== MSMEG_3012 – Acetyl-CoA acetyltransferases in Mycolicibacterium smegmatis ==

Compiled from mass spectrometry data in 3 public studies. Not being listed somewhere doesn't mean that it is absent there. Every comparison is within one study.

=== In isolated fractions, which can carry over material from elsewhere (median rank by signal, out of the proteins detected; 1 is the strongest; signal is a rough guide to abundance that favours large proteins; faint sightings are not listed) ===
* cultured cells, ribosomes	#820 of 3100 (1 study)

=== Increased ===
* Mycolicibacterium smegmatis mc2155 wild-type cultures; zinc-limited vs zinc-replete medium: quantified only in WT zinc-limited (n=3)
* Mycolicibacterium smegmatis wild-type cells grown to mid-log phase in 7H9 medium; riboflavin supplementation vs none: 1.6x (n=3)